# At3g55020, Ypt/Rab-GAP domain of gyp1p superfamily protein in Arabidopsis thaliana [AT3G55020]

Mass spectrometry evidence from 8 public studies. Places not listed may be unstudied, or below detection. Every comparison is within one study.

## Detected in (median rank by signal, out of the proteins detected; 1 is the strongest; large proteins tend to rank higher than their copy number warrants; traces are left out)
root  rank 2600 of 7800 (2 studies, 2300 to 2900)
seedling  rank 2700 of 5800 (3 studies, 950 to 3400)
whole plant  rank 4300 of 8400 (2 studies, 4200 to 4400)

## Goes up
nitrogen starvation vs control with nitrogen [Arabidopsis thaliana Col-0 plants]: 4× (n=4)
nitrogen starvation vs control with nitrogen, in atg8 nine-gene mutant [Arabidopsis thaliana plants]: 2.7× (n=4)

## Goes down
carbon starvation vs control with carbon, in atg5 knockout [Arabidopsis thaliana plants]: 3.9× (n=4)
carbon starvation vs control with carbon, in atg7 knockout [Arabidopsis thaliana plants]: 4× (n=4)
carbon starvation vs control with carbon, in atg8 nine-gene mutant [Arabidopsis thaliana plants]: 3.7× (n=4)

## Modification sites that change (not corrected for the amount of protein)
S189 phosphorylation (AT3G55020): phosphite vs phosphate-starved [Arabidopsis thaliana suspension cell cultures]: 2.1× lower (n=3)